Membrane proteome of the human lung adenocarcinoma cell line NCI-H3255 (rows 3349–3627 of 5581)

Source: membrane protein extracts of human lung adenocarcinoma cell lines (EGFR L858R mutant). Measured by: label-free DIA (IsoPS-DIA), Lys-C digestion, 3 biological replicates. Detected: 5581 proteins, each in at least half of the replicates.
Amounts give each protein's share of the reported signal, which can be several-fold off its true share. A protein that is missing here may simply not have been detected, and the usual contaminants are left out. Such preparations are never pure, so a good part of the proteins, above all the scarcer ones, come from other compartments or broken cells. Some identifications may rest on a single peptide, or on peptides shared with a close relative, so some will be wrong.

3349. SUN1 SUN domain-containing protein 1 — 17 ppm
3350. VPS26C Vacuolar protein sorting-associated protein 26C — 17 ppm
3351. NUP160 Nuclear pore complex protein Nup160 — 17 ppm
3352. CHSY3 Chondroitin sulfate synthase 3 — 16 ppm
3353. MSH3 DNA mismatch repair protein Msh3 — 16 ppm
3354. EIF3M Eukaryotic translation initiation factor 3 subunit M — 16 ppm
3355. TRIM8 E3 ubiquitin-protein ligase TRIM8 — 16 ppm
3356. ICA1 Islet cell autoantigen 1 — 16 ppm
3357. SMC5 Structural maintenance of chromosomes protein 5 — 16 ppm
3358. TXNL1 Thioredoxin-like protein 1 — 16 ppm
3359. NCS1 Neuronal calcium sensor 1 — 16 ppm
3360. KIF14 Kinesin-like protein KIF14 — 16 ppm
3361. KIF2C Kinesin-like protein KIF2C — 16 ppm
3362. MT-CO3 Cytochrome c oxidase subunit 3 — 16 ppm
3363. DKC1 H/ACA ribonucleoprotein complex subunit DKC1 — 16 ppm
3364. ULBP1 UL16-binding protein 1 — 16 ppm
3365. DLGAP4 Disks large-associated protein 4 — 16 ppm
3366. QKI KH domain-containing RNA-binding protein QKI — 16 ppm
3367. ENOPH1 Enolase-phosphatase E1 — 16 ppm
3368. SLC35D2 Nucleotide sugar transporter SLC35D2 — 16 ppm
3369. CSNK2A2 Casein kinase II subunit alpha' — 16 ppm
3370. POTEKP Putative beta-actin-like protein 3 — 16 ppm
3371. TRMT61A tRNA (adenine(58)-N(1))-methyltransferase catalytic subunit TRMT61A — 16 ppm
3372. NABP2 SOSS complex subunit B1 — 16 ppm
3373. C18orf32 UPF0729 protein C18orf32 — 16 ppm
3374. ACOX3 Peroxisomal acyl-coenzyme A oxidase 3 — 16 ppm
3375. CPSF3 Cleavage and polyadenylation specificity factor subunit 3 — 16 ppm
3376. PTPN23 Tyrosine-protein phosphatase non-receptor type 23 — 16 ppm
3377. SPG21 Maspardin — 16 ppm
3378. IGFBP7 Insulin-like growth factor-binding protein 7 — 16 ppm
3379. UBE2G2 Ubiquitin-conjugating enzyme E2 G2 — 16 ppm
3380. CCDC127 Coiled-coil domain-containing protein 127 — 16 ppm
3381. TPD52L2 Tumor protein D54 — 16 ppm
3382. MROH1 Maestro heat-like repeat-containing protein family member 1 — 16 ppm
3383. ELOVL1 Very long chain fatty acid elongase 1 — 16 ppm
3384. HCAR3/HCAR2 Hydroxycarboxylic acid receptor 3 — 16 ppm
3385. PRKAR2A cAMP-dependent protein kinase type II-alpha regulatory subunit — 16 ppm
3386. BRI3BP BRI3-binding protein — 16 ppm
3387. TLR5 Toll-like receptor 5 — 16 ppm
3388. EPN1 Epsin-1 — 16 ppm
3389. UST Uronyl 2-sulfotransferase — 16 ppm
3390. IQCH IQ domain-containing protein H — 16 ppm
3391. C11orf98 Uncharacterized protein C11orf98 — 16 ppm
3392. GJB3 Gap junction beta-3 protein — 16 ppm
3393. SORT1 Sortilin — 16 ppm
3394. ACAD8 Isobutyryl-CoA dehydrogenase, mitochondrial — 16 ppm
3395. MIOS GATOR2 complex protein MIOS — 16 ppm
3396. VPS39 Vam6/Vps39-like protein — 16 ppm
3397. ROCK1 Rho-associated protein kinase 1 — 16 ppm
3398. NDUFAB1 Acyl carrier protein, mitochondrial — 16 ppm
3399. C6orf132 Uncharacterized protein C6orf132 — 16 ppm
3400. PCID2 PCI domain-containing protein 2 — 16 ppm
3401. EXOSC5 Exosome complex component RRP46 — 16 ppm
3402. KIAA1549 UPF0606 protein KIAA1549 — 16 ppm
3403. S100A13 Protein S100-A13 — 16 ppm
3404. GPS2 G protein pathway suppressor 2 — 16 ppm
3405. MYO18A Unconventional myosin-XVIIIa — 16 ppm
3406. TTLL12 Tubulin--tyrosine ligase-like protein 12 — 16 ppm
3407. ARL6IP4 ADP-ribosylation factor-like protein 6-interacting protein 4 — 16 ppm
3408. MYH2 Myosin-2 — 16 ppm
3409. PFKFB2 6-phosphofructo-2-kinase/fructose-2,6-bisphosphatase 2 — 16 ppm
3410. B4GALNT4 N-acetyl-beta-glucosaminyl-glycoprotein 4-beta-N-acetylgalactosaminyltransferase 1 — 16 ppm
3411. ARRDC1 Arrestin domain-containing protein 1 — 16 ppm
3412. MTA1 Metastasis-associated protein MTA1 — 16 ppm
3413. OAS3 2'-5'-oligoadenylate synthase 3 — 16 ppm
3414. ACAA2 3-ketoacyl-CoA thiolase, mitochondrial — 16 ppm
3415. MRPL38 Large ribosomal subunit protein mL38 — 16 ppm
3416. TAX1BP3 Tax1-binding protein 3 — 16 ppm
3417. EIF3J Eukaryotic translation initiation factor 3 subunit J — 16 ppm
3418. ANP32A Acidic leucine-rich nuclear phosphoprotein 32 family member A — 16 ppm
3419. OSBP Oxysterol-binding protein 1 — 16 ppm
3420. MAPK14 Mitogen-activated protein kinase 14 — 16 ppm
3421. VPS36 Vacuolar protein-sorting-associated protein 36 — 16 ppm
3422. HOOK1 Protein Hook homolog 1 — 16 ppm
3423. MRPL46 Large ribosomal subunit protein mL46 — 16 ppm
3424. STAT2 Signal transducer and activator of transcription 2 — 16 ppm
3425. UBQLN1 Ubiquilin-1 — 16 ppm
3426. RAB11FIP1 Rab11 family-interacting protein 1 — 16 ppm
3427. PLEKHA5 Pleckstrin homology domain-containing family A member 5 — 16 ppm
3428. ATPAF1 ATP synthase mitochondrial F1 complex assembly factor 1 — 16 ppm
3429. RAP1GDS1 Rap1 GTPase-GDP dissociation stimulator 1 — 16 ppm
3430. DDX51 ATP-dependent RNA helicase DDX51 — 16 ppm
3431. LAMB3 Laminin subunit beta-3 — 16 ppm
3432. NCAPG Condensin complex subunit 3 — 16 ppm
3433. HGS Hepatocyte growth factor-regulated tyrosine kinase substrate — 16 ppm
3434. CBX3 Chromobox protein homolog 3 — 16 ppm
3435. MTMR1 Phosphatidylinositol-3-phosphate phosphatase MTMR1 — 16 ppm
3436. APTX Aprataxin — 16 ppm
3437. TOP2B DNA topoisomerase 2-beta — 16 ppm
3438. FAM210B Protein FAM210B, mitochondrial — 16 ppm
3439. TP53RK EKC/KEOPS complex subunit TP53RK — 16 ppm
3440. IFITM10 Interferon-induced transmembrane protein 10 — 16 ppm
3441. EVI2B Protein EVI2B — 16 ppm
3442. PSMD8 26S proteasome non-ATPase regulatory subunit 8 — 16 ppm
3443. CSTF3 Cleavage stimulation factor subunit 3 — 16 ppm
3444. DDX28 Probable ATP-dependent RNA helicase DDX28 — 16 ppm
3445. CPNE1 Copine-1 — 16 ppm
3446. GPS1 COP9 signalosome complex subunit 1 — 16 ppm
3447. COPS5 COP9 signalosome complex subunit 5 — 16 ppm
3448. LMLN Leishmanolysin-like peptidase — 16 ppm
3449. MTARC1 Mitochondrial amidoxime-reducing component 1 — 16 ppm
3450. SPPL2B Signal peptide peptidase-like 2B — 15 ppm
3451. NAP1L4 Nucleosome assembly protein 1-like 4 — 15 ppm
3452. NASP Nuclear autoantigenic sperm protein — 15 ppm
3453. ADCYAP1 Pituitary adenylate cyclase-activating polypeptide — 15 ppm, found in 2 of 3
3454. MEAK7 MTOR-associated protein MEAK7 — 15 ppm
3455. ST8SIA4 CMP-N-acetylneuraminate-poly-alpha-2,8-sialyltransferase — 15 ppm
3456. LIMS1/LIMS2 LIM and senescent cell antigen-like-containing domain protein 1 — 15 ppm
3457. TSPAN33 Tetraspanin-33 — 15 ppm
3458. CRNKL1 Crooked neck-like protein 1 — 15 ppm
3459. NOL7 U3 small nucleolar RNA-associated protein NOL7 — 15 ppm
3460. PPFIA1 Liprin-alpha-1 — 15 ppm
3461. NOC4L Nucleolar complex protein 4 homolog — 15 ppm
3462. TMX4 Thioredoxin-related transmembrane protein 4 — 15 ppm
3463. EPB41L3 Band 4.1-like protein 3 — 15 ppm
3464. SNN Stannin — 15 ppm
3465. TTK Dual specificity protein kinase TTK — 15 ppm
3466. RNMT mRNA cap guanine-N(7) methyltransferase — 15 ppm
3467. TMED8 Protein TMED8 — 15 ppm
3468. TIAL1 Nucleolysin TIAR — 15 ppm
3469. APOL6 Apolipoprotein L6 — 15 ppm
3470. PCNX3 Pecanex-like protein 3 — 15 ppm
3471. EML2 Echinoderm microtubule-associated protein-like 2 — 15 ppm
3472. SLC25A23 Mitochondrial adenyl nucleotide antiporter SLC25A23 — 15 ppm
3473. CNPY3 Protein canopy homolog 3 — 15 ppm
3474. PRIM1 DNA primase small subunit — 15 ppm
3475. HEBP1 Heme-binding protein 1 — 15 ppm
3476. DCLK1 Serine/threonine-protein kinase DCLK1 — 15 ppm
3477. MRPS27 Small ribosomal subunit protein mS27 — 15 ppm
3478. MTPN Myotrophin — 15 ppm
3479. DDX41 Probable ATP-dependent RNA helicase DDX41 — 15 ppm
3480. RAPH1 Ras-associated and pleckstrin homology domains-containing protein 1 — 15 ppm
3481. PDPK1 3-phosphoinositide-dependent protein kinase 1 — 15 ppm
3482. ASH2L Set1/Ash2 histone methyltransferase complex subunit ASH2 — 15 ppm
3483. COPS4 COP9 signalosome complex subunit 4 — 15 ppm
3484. CDC27 Cell division cycle protein 27 homolog — 15 ppm
3485. PSPC1 Paraspeckle component 1 — 15 ppm
3486. SLC38A3 Sodium-coupled neutral amino acid transporter 3 — 15 ppm
3487. PCK2 Phosphoenolpyruvate carboxykinase [GTP], mitochondrial — 15 ppm
3488. XRN2 5'-3' exoribonuclease 2 — 15 ppm
3489. WRNIP1 ATPase WRNIP1 — 15 ppm
3490. CSNK2A1 Casein kinase II subunit alpha — 15 ppm
3491. RIPOR1 Rho family-interacting cell polarization regulator 1 — 15 ppm
3492. PNPLA8 Calcium-independent phospholipase A2-gamma — 15 ppm
3493. GTF2H2/GTF2H2C General transcription factor IIH subunit 2 — 15 ppm
3494. MCTP1 Multiple C2 and transmembrane domain-containing protein 1 — 15 ppm
3495. CES1 Liver carboxylesterase 1 — 15 ppm
3496. DISP1 Protein dispatched homolog 1 — 15 ppm
3497. SNX9 Sorting nexin-9 — 15 ppm
3498. EDEM3 ER degradation-enhancing alpha-mannosidase-like protein 3 — 15 ppm
3499. ECT2 Protein ECT2 — 15 ppm
3500. FAM98A Protein FAM98A — 15 ppm
3501. MYL12B/MYL12A/MYL9 Myosin regulatory light chain 12B — 15 ppm
3502. PHTF2 Protein PHTF2 — 15 ppm
3503. FAM234B Protein FAM234B — 15 ppm
3504. ARL3 ADP-ribosylation factor-like protein 3 — 15 ppm
3505. GNG2 Guanine nucleotide-binding protein G(I)/G(S)/G(O) subunit gamma-2 — 15 ppm, found in 2 of 3
3506. NRK Nik-related protein kinase — 15 ppm
3507. RASA1 Ras GTPase-activating protein 1 — 15 ppm
3508. IDE Insulin-degrading enzyme — 15 ppm
3509. PPAT Amidophosphoribosyltransferase — 15 ppm
3510. DNAJB14 DnaJ homolog subfamily B member 14 — 15 ppm
3511. MYO5C Unconventional myosin-Vc — 15 ppm
3512. HSD11B2 11-beta-hydroxysteroid dehydrogenase type 2 — 15 ppm
3513. CLDN12 Claudin-12 — 15 ppm
3514. AQP11 Aquaporin-11 — 15 ppm
3515. EPHX4 Epoxide hydrolase 4 — 15 ppm
3516. TFCP2/TFCP2L1 Alpha-globin transcription factor CP2 — 15 ppm
3517. TLN2 Talin-2 — 15 ppm
3518. ZFR Zinc finger RNA-binding protein — 15 ppm
3519. TGFBI Transforming growth factor-beta-induced protein ig-h3 — 15 ppm
3520. XRCC1 DNA repair protein XRCC1 — 15 ppm
3521. ISOC2 Isochorismatase domain-containing protein 2 — 15 ppm, found in 2 of 3
3522. MARVELD3 MARVEL domain-containing protein 3 — 15 ppm
3523. HSPA4L Heat shock 70 kDa protein 4L — 15 ppm
3524. CHMP2B Charged multivesicular body protein 2b — 15 ppm
3525. ZC3H14 Zinc finger CCCH domain-containing protein 14 — 15 ppm, found in 2 of 3
3526. ABCA7 Phospholipid-transporting ATPase ABCA7 — 15 ppm
3527. STRADB STE20-related kinase adapter protein beta — 15 ppm
3528. MTREX Exosome RNA helicase MTR4 — 15 ppm
3529. MFSD9 Major facilitator superfamily domain-containing protein 9 — 15 ppm
3530. SDHB Succinate dehydrogenase [ubiquinone] iron-sulfur subunit, mitochondrial — 15 ppm
3531. MED23 Mediator of RNA polymerase II transcription subunit 23 — 15 ppm
3532. PSMF1 Proteasome inhibitor PI31 subunit — 15 ppm
3533. PIGQ Phosphatidylinositol N-acetylglucosaminyltransferase subunit Q — 15 ppm
3534. TDRD7 Tudor domain-containing protein 7 — 15 ppm
3535. RHPN2 Rhophilin-2 — 15 ppm
3536. CDK9 Cyclin-dependent kinase 9 — 15 ppm
3537. VPS25 Vacuolar protein-sorting-associated protein 25 — 15 ppm
3538. CSNK1E Casein kinase I isoform epsilon — 15 ppm
3539. PDLIM7 PDZ and LIM domain protein 7 — 15 ppm
3540. TSC2 Tuberin — 15 ppm
3541. PTK2 Focal adhesion kinase 1 — 15 ppm
3542. CSK Tyrosine-protein kinase CSK — 15 ppm
3543. SLFN13 Schlafen family member 13 — 15 ppm
3544. PLEK2 Pleckstrin-2 — 15 ppm
3545. CPVL Probable serine carboxypeptidase CPVL — 15 ppm
3546. CPSF7 Cleavage and polyadenylation specificity factor subunit 7 — 15 ppm
3547. DPP10 Inactive dipeptidyl peptidase 10 — 15 ppm
3548. TRAPPC8 Trafficking protein particle complex subunit 8 — 15 ppm
3549. ARRB1 Beta-arrestin-1 — 15 ppm
3550. MCCC2 Methylcrotonoyl-CoA carboxylase beta chain, mitochondrial — 15 ppm
3551. KDM1A Lysine-specific histone demethylase 1A — 15 ppm
3552. REEP6 Receptor expression-enhancing protein 6 — 15 ppm
3553. BAG5 BAG family molecular chaperone regulator 5 — 15 ppm
3554. SNX25 Sorting nexin-25 — 15 ppm
3555. UACA Uveal autoantigen with coiled-coil domains and ankyrin repeats — 15 ppm
3556. ACOX1 Peroxisomal acyl-coenzyme A oxidase 1 — 15 ppm
3557. ZFYVE27 Protrudin — 15 ppm
3558. PLXNC1 Plexin-C1 — 15 ppm
3559. NDUFB7 NADH dehydrogenase [ubiquinone] 1 beta subcomplex subunit 7 — 15 ppm
3560. CISD3 CDGSH iron-sulfur domain-containing protein 3, mitochondrial — 15 ppm
3561. COQ8A Atypical kinase COQ8A, mitochondrial — 14 ppm
3562. GLTP Glycolipid transfer protein — 14 ppm
3563. SCEL Sciellin — 14 ppm
3564. USP47 Ubiquitin carboxyl-terminal hydrolase 47 — 14 ppm
3565. GFPT2 Glutamine--fructose-6-phosphate aminotransferase [isomerizing] 2 — 14 ppm
3566. CNNM2 Metal transporter CNNM2 — 14 ppm
3567. MAP7 Ensconsin — 14 ppm
3568. RHOD Rho-related GTP-binding protein RhoD — 14 ppm
3569. HMOX1 Heme oxygenase 1 — 14 ppm
3570. FMNL2 Formin-like protein 2 — 14 ppm
3571. RBM43 RNA-binding protein 43 — 14 ppm
3572. AFG2A ATPase family gene 2 protein homolog A — 14 ppm
3573. ACAT2 Acetyl-CoA acetyltransferase, cytosolic — 14 ppm
3574. COPS3 COP9 signalosome complex subunit 3 — 14 ppm
3575. ADD3 Gamma-adducin — 14 ppm, found in 2 of 3
3576. FKBP9 Peptidyl-prolyl cis-trans isomerase FKBP9 — 14 ppm
3577. CREB3L2 Cyclic AMP-responsive element-binding protein 3-like protein 2 — 14 ppm
3578. RFTN1 Raftlin — 14 ppm
3579. RNF121 E3 ubiquitin ligase RNF121 — 14 ppm
3580. OMA1 Metalloendopeptidase OMA1, mitochondrial — 14 ppm
3581. B4GALT3 Beta-1,4-galactosyltransferase 3 — 14 ppm
3582. NKAP NF-kappa-B-activating protein — 14 ppm
3583. GPX1 Glutathione peroxidase 1 — 14 ppm
3584. RTCA RNA 3'-terminal phosphate cyclase — 14 ppm
3585. PTGR2 Prostaglandin reductase 2 — 14 ppm
3586. ATP6V1B2 V-type proton ATPase subunit B, brain isoform — 14 ppm
3587. ARHGAP5 Rho GTPase-activating protein 5 — 14 ppm
3588. INTS7 Integrator complex subunit 7 — 14 ppm
3589. REPS1 RalBP1-associated Eps domain-containing protein 1 — 14 ppm
3590. MPST 3-mercaptopyruvate sulfurtransferase — 14 ppm
3591. AHCYL1 S-adenosylhomocysteine hydrolase-like protein 1 — 14 ppm
3592. VPS16 Vacuolar protein sorting-associated protein 16 homolog — 14 ppm
3593. PCDH20 Protocadherin-20 — 14 ppm
3594. PRPF31 U4/U6 small nuclear ribonucleoprotein Prp31 — 14 ppm
3595. SYTL4 Synaptotagmin-like protein 4 — 14 ppm
3596. PTPN12 Tyrosine-protein phosphatase non-receptor type 12 — 14 ppm
3597. CNOT9 CCR4-NOT transcription complex subunit 9 — 14 ppm
3598. PAFAH1B1 Platelet-activating factor acetylhydrolase IB subunit beta — 14 ppm
3599. TJP3 Tight junction protein ZO-3 — 14 ppm
3600. ATP5MK ATP synthase F(0) complex subunit k, mitochondrial — 14 ppm
3601. MAT2B Methionine adenosyltransferase 2 subunit beta — 14 ppm
3602. PPP2R1B Serine/threonine-protein phosphatase 2A 65 kDa regulatory subunit A beta isoform — 14 ppm
3603. SURF6 Surfeit locus protein 6 — 14 ppm
3604. DGKA Diacylglycerol kinase alpha — 14 ppm
3605. TOMM20 Mitochondrial import receptor subunit TOM20 homolog — 14 ppm
3606. PPP2CA Serine/threonine-protein phosphatase 2A catalytic subunit alpha isoform — 14 ppm
3607. AKR1C3 Aldo-keto reductase family 1 member C3 — 14 ppm
3608. VANGL2 Vang-like protein 2 — 14 ppm
3609. LYST Lysosomal-trafficking regulator — 14 ppm
3610. SCAMP3 Secretory carrier-associated membrane protein 3 — 14 ppm
3611. GLE1 mRNA export factor GLE1 — 14 ppm
3612. SELENOF Selenoprotein F — 14 ppm
3613. SLC5A6 Sodium-dependent multivitamin transporter — 14 ppm
3614. GTF3C1 General transcription factor 3C polypeptide 1 — 14 ppm
3615. SRPK1 SRSF protein kinase 1 — 14 ppm
3616. TMEM250 Transmembrane protein 250 — 14 ppm
3617. CHST3 Carbohydrate sulfotransferase 3 — 14 ppm
3618. ST3GAL6 Type 2 lactosamine alpha-2,3-sialyltransferase — 14 ppm
3619. MRPS9 Small ribosomal subunit protein uS9m — 14 ppm
3620. EED Polycomb protein EED — 14 ppm
3621. DNTTIP1 Deoxynucleotidyltransferase terminal-interacting protein 1 — 14 ppm
3622. LEMD3 Inner nuclear membrane protein Man1 — 14 ppm
3623. MAB21L4 Protein mab-21-like 4 — 14 ppm
3624. LYPLAL1 Lysophospholipase-like protein 1 — 14 ppm
3625. SERPINI1 Neuroserpin — 14 ppm
3626. MTFR1 Mitochondrial fission regulator 1 — 14 ppm
3627. CDK17 Cyclin-dependent kinase 17 — 14 ppm